CLEC18A (C-type lectin domain family 18 member A), Homo sapiens

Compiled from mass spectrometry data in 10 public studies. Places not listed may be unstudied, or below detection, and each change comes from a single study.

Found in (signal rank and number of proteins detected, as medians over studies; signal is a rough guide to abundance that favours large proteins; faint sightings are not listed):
* lens capsule	#40 of 680 (2 studies, 28 to 51)
* anterior lens capsule	#780 of 5500 (1 study)
* kidney organoids	#1000 of 4200 (1 study)
* COR-L24 cells	#1500 of 8500 (1 study)
* thoracic aorta	#2300 of 6800 (1 study)
* kidney	#2200 of 5200 (2 studies, 1800 to 2600)
* kidney tubulointerstitium	#3000 of 6800 (1 study)
* Merkel cell carcinoma xenograft tumor (Homo sapiens with Mus musculus)	#4900 of 11000 (1 study)

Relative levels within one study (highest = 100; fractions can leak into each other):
* COR-L24 cells 100

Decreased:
* kidney organoids differentiated from human induced pluripotent stem cells | day 34 vs day 22 of differentiation | 12× (n=3)